Title: BT_0540, Putative exopolyphosphatase, Bacteroides thetaiotaomicron [Q8AAC5]

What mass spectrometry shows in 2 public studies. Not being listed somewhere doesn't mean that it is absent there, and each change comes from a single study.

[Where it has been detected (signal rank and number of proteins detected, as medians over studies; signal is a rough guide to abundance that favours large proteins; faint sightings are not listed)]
cultured cells [#1100 of 1900 (1 study)]

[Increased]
whole cells of Bacteroides thetaiotaomicron VPI-5482 | BT1221 (G6PDH) deletion vs wild type | 7.7x (n=6)
whole cells of Bacteroides thetaiotaomicron VPI-5482 | rokA (glucokinase) deletion vs wild type | 8.3x (n=5)
whole cells of Bacteroides thetaiotaomicron VPI-5482 | rokA deletion in ppGpp0 background vs ppGpp0 alone | 5.7x (n=6)

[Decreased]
whole cells of Bacteroides thetaiotaomicron VPI-5482 | ppGpp0 in rokA deletion vs rokA deletion alone | 2x (n=5)